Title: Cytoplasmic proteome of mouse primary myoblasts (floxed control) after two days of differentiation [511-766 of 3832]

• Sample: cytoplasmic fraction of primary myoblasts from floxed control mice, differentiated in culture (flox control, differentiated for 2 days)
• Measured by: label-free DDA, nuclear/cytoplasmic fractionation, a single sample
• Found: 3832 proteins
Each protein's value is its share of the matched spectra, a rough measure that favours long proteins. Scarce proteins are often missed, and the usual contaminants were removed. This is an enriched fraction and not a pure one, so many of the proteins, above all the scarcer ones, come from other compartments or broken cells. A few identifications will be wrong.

rank,gene,accession,share (%),annotated in
511,Psma6,Q9QUM9,0.044,cytoplasm and nucleus
512,Rab11a,P62492,0.044,cell membrane and endosome membrane
513,Ldb3,Q9JKS4,0.042,cytoplasm and perinuclear region
514,Pafah1b1,P63005,0.042,cytoplasm and cytoskeleton
515,Tnpo1,Q8BFY9,0.042,cytoplasm and nucleus
516,Xpnpep1,Q6P1B1,0.042,cytoplasm and cytosol
517,Pla2g4a,P47713,0.042,cytoplasm and Golgi
518,Bzw1,Q9CQC6,0.042,
519,Cndp2,Q9D1A2,0.042,cytoplasm
520,Ruvbl1,P60122,0.042,nucleus and nucleoplasm
521,Atp2b1,G5E829,0.042,cell membrane and basolateral cell membrane
522,Psmc6,P62334,0.042,cytoplasm and nucleus
523,Psmd13,Q9WVJ2,0.042,
524,Acad9,Q8JZN5,0.042,mitochondrion
525,Apeh,Q8R146,0.042,cytoplasm
526,Ndufs1,Q91VD9,0.042,mitochondrion
527,Hspa4l,P48722,0.042,cytoplasm and nucleus
528,Fyco1,Q8VDC1,0.042,cytoplasmic vesicle and autophagosome
529,Ehd2,Q8BH64,0.042,cell membrane and membrane
530,Acaa2,Q8BWT1,0.042,mitochondrion
531,Eif3e,P60229,0.042,cytoplasm and nucleus
532,P3h3,Q8CG70,0.042,endoplasmic reticulum
533,Asph,Q8BSY0,0.042,endoplasmic reticulum and sarcoplasmic reticulum membrane
534,Ide,Q9JHR7,0.042,cytoplasm and cytosol
535,Fhl2,O70433,0.042,cytoplasm and nucleus
536,Hsd17b4,P51660,0.042,peroxisome
537,Bcap31,Q61335,0.042,endoplasmic reticulum
538,Map2k1,P31938,0.042,cytoplasm and cytoskeleton
539,Hnrnpu,Q8VEK3,0.042,nucleus and chromosome
540,Arfgef2,A2A5R2,0.042,cytoplasm and membrane
541,Hdgf,P51859,0.042,nucleus and cytoplasm
542,Dctn2,Q99KJ8,0.042,cytoplasm and cytoskeleton
543,Clasp1,Q80TV8,0.042,cytoplasm and cytoskeleton
544,Arhgef2,Q60875,0.042,cytoplasm and cytoskeleton
545,Naa15,Q80UM3,0.042,cytoplasm and nucleus
546,Slc25a5,P51881,0.042,mitochondrion and membrane
547,Rpl8,P62918,0.042,cytoplasm
548,Ybx1,P62960,0.042,cytoplasm and nucleus
549,Slc25a12,Q8BH59,0.042,mitochondrion
550,Snx5,Q9D8U8,0.042,endosome and early endosome
551,Nbas,E9Q411,0.042,
552,Opa1,P58281,0.041,mitochondrion
553,Sacm1l,Q9EP69,0.041,endoplasmic reticulum and Golgi
554,Atp6v1b2,P62814,0.041,apical cell membrane and melanosome
555,Gstp1,P19157,0.041,cytoplasm and mitochondrion
556,Anxa7,Q07076,0.041,
557,Gns,Q8BFR4,0.041,lysosome
558,Cavin1,O54724,0.041,membrane and caveola
559,Cul3,Q9JLV5,0.041,nucleus and Golgi
560,St13,Q99L47,0.041,cytoplasm
561,Pdia5,Q921X9,0.041,endoplasmic reticulum
562,Dysf,Q9ESD7,0.041,cell membrane and sarcolemma
563,Ywhah,P68510,0.041,cytoplasm
564,Idh3g,P70404,0.041,mitochondrion
565,Rps14,P62264,0.041,cytoplasm and nucleus
566,Gvin1,Q80SU7,0.041,cytoplasm and cytosol
567,Rtcb,Q99LF4,0.041,nucleus and cytoplasm
568,Arap1,Q4LDD4,0.041,cytoplasm and Golgi
569,Tns3,Q5SSZ5,0.041,cell junction and focal adhesion
570,Rpl17,Q9CPR4,0.041,cytoplasm
571,Cap2,Q9CYT6,0.041,cell membrane
572,Fap,P97321,0.041,cell surface and cell membrane
573,Immt,Q8CAQ8,0.041,mitochondrion
574,Cand2,Q6ZQ73,0.041,nucleus
575,Hmgcs1,Q8JZK9,0.041,cytoplasm
576,Dync1i2,O88487,0.041,cytoplasm and cytoskeleton
577,Ilk,O55222,0.041,cell junction and focal adhesion
578,Aacs,Q9D2R0,0.041,cytoplasm and cytosol
579,Wfs1,P56695,0.041,endoplasmic reticulum and cytoplasmic vesicle
580,Thop1,Q8C1A5,0.041,cytoplasm
581,Rab3gap2,Q8BMG7,0.041,cytoplasm and endoplasmic reticulum
582,Rps12,P63323,0.041,nucleus and nucleolus
583,Etf1,Q8BWY3,0.041,cytoplasm
584,Csde1,Q91W50,0.041,cytoplasm and stress granule
585,Sec24c,G3X972,0.041,
586,Ndufv1,Q91YT0,0.041,mitochondrion
587,Cyp20a1,Q8BKE6,0.041,membrane
588,Nsun2,Q1HFZ0,0.041,nucleus and nucleolus
589,Hrc,Q9WVE4,0.039,
590,Gatm,Q9D964,0.039,mitochondrion
591,Rps8,P62242,0.039,cytoplasm and membrane
592,Snx1,Q9WV80,0.039,endosome membrane and Golgi
593,Adsl,P54822,0.039,
594,Lgals3,P16110,0.039,cytoplasm and nucleus
595,Nudc,O35685,0.039,cytoplasm and cytoskeleton
596,Dnpep,Q9Z2W0,0.039,cytoplasm
597,Sgpl1,Q8R0X7,0.039,endoplasmic reticulum
598,Usp14,Q9JMA1,0.039,cytoplasm and cell membrane
599,Prkar1a,Q9DBC7,0.039,cell membrane
600,Ero1a,Q8R180,0.039,endoplasmic reticulum and Golgi
601,Ddah1,Q9CWS0,0.039,
602,Psme1,P97371,0.039,
603,Erp44,Q9D1Q6,0.039,endoplasmic reticulum
604,Eef1d,P57776,0.039,nucleus
605,Nucb2,P81117,0.039,cytoplasm and perikaryon
606,Me2,Q99KE1,0.039,mitochondrion
607,Pcbp1,P60335,0.039,nucleus and cytoplasm
608,Rps9,Q6ZWN5,0.039,cytoplasm and nucleus
609,Nrdc,Q8BHG1,0.039,mitochondrion and cell projection
610,Sec63,Q8VHE0,0.039,endoplasmic reticulum
611,Pdgfra,P26618,0.039,cell membrane and cell projection
612,Flii,Q9JJ28,0.039,nucleus and cytoplasm
613,Man2a1,P27046,0.039,Golgi
614,Mical1,Q8VDP3,0.039,cytoplasm and cytoskeleton
615,Eif3h,Q91WK2,0.039,cytoplasm
616,Acsl1,P41216,0.039,mitochondrion and peroxisome
617,Ap2a2,P17427,0.039,cell membrane and membrane
618,Rab3gap1,Q80UJ7,0.039,cytoplasm and endoplasmic reticulum
619,Cul7,Q8VE73,0.039,cytoplasm and cytoskeleton
620,Gcc2,Q8CHG3,0.039,cytoplasm and Golgi
621,Vps35l,Q8BWQ6,0.039,membrane and endosome
622,Serbp1,Q9CY58,0.039,cytoplasm and nucleus
623,Tbc1d15,Q9CXF4,0.039,cytoplasm
624,Nisch,Q80TM9,0.039,cell membrane and cytoplasm
625,Ogt,Q8CGY8,0.039,cytoplasm and nucleus
626,Cpt2,P52825,0.039,mitochondrion
627,Sec24b,Q80ZX0,0.039,
628,Vwa8,Q8CC88,0.039,mitochondrion
629,Washc4,Q3UMB9,0.037,early endosome
630,Gfpt2,Q9Z2Z9,0.037,
631,Arih1,Q9Z1K5,0.037,cytoplasm and nucleus
632,Capza2,P47754,0.037,
633,Rps10,P63325,0.037,cytoplasm and nucleus
634,Cul2,Q9D4H8,0.037,nucleus
635,Eif3d,O70194,0.037,cytoplasm
636,Parva,Q9EPC1,0.037,cell junction and focal adhesion
637,Hook3,Q8BUK6,0.037,cytoplasm and cytoskeleton
638,Acat1,Q8QZT1,0.037,mitochondrion
639,Tmem43,Q9DBS1,0.037,endoplasmic reticulum and nucleus
640,Rnpep,Q8VCT3,0.037,secreted
641,Psmb5,O55234,0.037,cytoplasm and nucleus
642,Lamb2,Q61292,0.037,secreted and extracellular space
643,Fabp5,Q05816,0.037,cytoplasm and nucleus
644,Erap1,Q9EQH2,0.037,endoplasmic reticulum
645,Mxra8,Q9DBV4,0.037,cell membrane and cell junction
646,Anp32a,O35381,0.037,nucleus and cytoplasm
647,Rdx,P26043,0.037,cell membrane and cytoplasm
648,Pygb,Q8CI94,0.037,
649,Tmed10,Q9D1D4,0.037,endoplasmic reticulum and Golgi
650,Uba6,Q8C7R4,0.037,
651,Ak2,Q9WTP6,0.037,mitochondrion
652,Acsl3,Q9CZW4,0.037,mitochondrion and peroxisome
653,Cops4,O88544,0.037,cytoplasm and nucleus
654,Twf1,Q91YR1,0.037,cytoplasm and cytoskeleton
655,Psma3,O70435,0.037,cytoplasm and nucleus
656,Actr1a,P61164,0.037,cytoplasm and cytoskeleton
657,Vdac2,Q60930,0.037,mitochondrion and membrane
658,Usp24,B1AY13,0.037,
659,Pfas,Q5SUR0,0.037,cytoplasm
660,Prdx3,P20108,0.037,mitochondrion and cytoplasm
661,Rps2,P25444,0.037,cytoplasm and nucleus
662,Acsl4,Q9QUJ7,0.037,mitochondrion and peroxisome
663,Gas6,Q61592,0.037,secreted
664,Nampt,Q99KQ4,0.037,nucleus and cytoplasm
665,Hmgb1,P63158,0.037,nucleus and cytoplasm
666,Ipo9,Q91YE6,0.035,cytoplasm and nucleus
667,Pitpnb,P53811,0.035,Golgi and endoplasmic reticulum
668,Pmpca,Q9DC61,0.035,mitochondrion
669,Eif5a,P63242,0.035,cytoplasm and nucleus
670,Eef1b,O70251,0.035,
671,Atp13a1,Q9EPE9,0.035,endoplasmic reticulum
672,Ppp6r3,Q922D4,0.035,cytoplasm and nucleus
673,Farsb,Q9WUA2,0.035,cytoplasm
674,Grn,P28798,0.035,secreted and lysosome
675,Glod4,Q9CPV4,0.035,mitochondrion
676,Ppp2r2a,Q6P1F6,0.035,
677,Strap,Q9Z1Z2,0.035,cytoplasm and nucleus
678,Sec22b,O08547,0.035,endoplasmic reticulum and Golgi
679,Ola1,Q9CZ30,0.035,cytoplasm and nucleus
680,Gpc4,P51655,0.035,cell membrane and secreted
681,Usp7,Q6A4J8,0.035,nucleus and cytoplasm
682,Slc12a4,Q9JIS8,0.035,cell membrane
683,Pofut2,Q8VHI3,0.035,endoplasmic reticulum and Golgi
684,Piezo1,E2JF22,0.035,endoplasmic reticulum and cell membrane
685,G3bp1,P97855,0.035,cytoplasm and cytosol
686,Tm9sf2,P58021,0.035,endosome membrane and Golgi
687,Ehd4,Q9EQP2,0.035,early endosome membrane and recycling endosome membrane
688,Ubr2,Q6WKZ8,0.035,nucleus and chromosome
689,Prkaca,P05132,0.035,cytoplasm and cell membrane
690,Farp1,F8VPU2,0.035,cell membrane and synapse
691,Mthfd1,Q922D8,0.035,cytoplasm
692,Palld,Q9ET54,0.035,cytoplasm and cytoskeleton
693,Bicd2,Q921C5,0.035,Golgi and cytoplasm
694,Rasa1,E9PYG6,0.035,
695,Phb2,O35129,0.035,mitochondrion and cytoplasm
696,Trappc8,A0A286YCX6,0.035,
697,Rabgap1,A2AWA9,0.035,cytoplasm and cytosol
698,Ahsa1,Q8BK64,0.035,cytoplasm and cytosol
699,Ppp2cb,P62715,0.035,cytoplasm and nucleus
700,Farsa,Q8C0C7,0.035,cytoplasm
701,Adprh,P54923,0.035,
702,Stt3a,P46978,0.035,endoplasmic reticulum
703,Tubb2a,Q7TMM9,0.035,cytoplasm and cytoskeleton
704,Arfip1,G5E8V9,0.035,Golgi
705,Ctsa,P16675,0.035,lysosome
706,Ruvbl2,Q9WTM5,0.035,nucleus and nucleoplasm
707,Jak1,P52332,0.035,endomembrane system
708,Capns1,O88456,0.035,cytoplasm and cell membrane
709,Letm1,Q9Z2I0,0.035,mitochondrion
710,Ckm,P07310,0.035,cytoplasm
711,Srp68,Q8BMA6,0.035,cytoplasm and nucleus
712,Timm44,O35857,0.035,mitochondrion
713,Rpl23a,P62751,0.035,cytoplasm and nucleus
714,Fhl1,P97447,0.035,cytoplasm and nucleus
715,Fdps,Q920E5,0.035,cytoplasm
716,Pgls,Q9CQ60,0.034,cytoplasm
717,Aimp1,P31230,0.034,nucleus and cytoplasm
718,Scp2,P32020,0.034,cytoplasm and peroxisome
719,Lims1,Q99JW4,0.034,cell junction and focal adhesion
720,Afg3l2,Q8JZQ2,0.034,mitochondrion
721,Srp72,F8VQC1,0.034,
722,Sae1,Q9R1T2,0.034,nucleus
723,Pfkp,Q9WUA3,0.034,cytoplasm
724,Npm1,Q61937,0.034,nucleus and nucleolus
725,Sdhb,Q9CQA3,0.034,mitochondrion
726,Acbd3,Q8BMP6,0.034,Golgi and mitochondrion
727,Ptms,Q9D0J8,0.034,
728,Mlec,Q6ZQI3,0.034,endoplasmic reticulum
729,Hsd17b12,O70503,0.034,endoplasmic reticulum
730,Phb1,P67778,0.034,mitochondrion and nucleus
731,Cacybp,Q9CXW3,0.034,nucleus and cytoplasm
732,Rap1gds1,E9Q912,0.034,cytoplasm and cytosol
733,Lgals3bp,Q07797,0.034,secreted and extracellular space
734,Akr1a1,Q9JII6,0.034,cytoplasm and cytosol
735,Chordc1,Q9D1P4,0.034,
736,Atp5po,Q9DB20,0.034,mitochondrion
737,Adk,P55264,0.034,nucleus and cytoplasm
738,Dhrs1,Q99L04,0.034,endoplasmic reticulum
739,Idh3b,Q91VA7,0.034,
740,Rpl10,Q6ZWV3,0.034,cytoplasm
741,Acat2,Q8CAY6,0.034,cytoplasm and cytosol
742,Nans,Q99J77,0.034,cytoplasm
743,Crtap,Q9CYD3,0.034,secreted and extracellular space
744,Col6a2,Q02788,0.034,secreted and extracellular space
745,Anpep,P97449,0.034,cell membrane
746,Rpl13,P47963,0.034,cytoplasm
747,Tomm70,Q9CZW5,0.034,mitochondrion
748,Pgm3,Q9CYR6,0.034,
749,Myh11,O08638,0.034,melanosome and cytoplasm
750,Aldh1a2,Q62148,0.034,cytoplasm
751,Itgb5,O70309,0.034,cell membrane
752,Cald1,E9QA15,0.034,
753,Casq1,O09165,0.034,endoplasmic reticulum and sarcoplasmic reticulum
754,Nsdhl,Q9R1J0,0.034,endoplasmic reticulum and lipid droplet
755,Fkbp1a,P26883,0.034,cytoplasm and cytosol
756,Ube3a,O08759,0.034,cytoplasm and nucleus
757,Psma2,P49722,0.034,cytoplasm and nucleus
758,Wars1,P32921,0.034,cytoplasm
759,Usp15,Q8R5H1,0.034,cytoplasm and nucleus
760,Rpl11,Q9CXW4,0.034,nucleus and nucleolus
761,Swap70,Q6A028,0.034,cytoplasm and cell membrane
762,Scfd1,Q8BRF7,0.034,cytoplasm and endoplasmic reticulum
763,Ncstn,P57716,0.034,membrane and cytoplasmic vesicle membrane
764,Ap1b1,O35643,0.034,cytoplasmic vesicle and clathrin-coated vesicle membrane
765,Parp3,Q3ULW8,0.034,nucleus and chromosome
766,Cpt1a,P97742,0.034,mitochondrion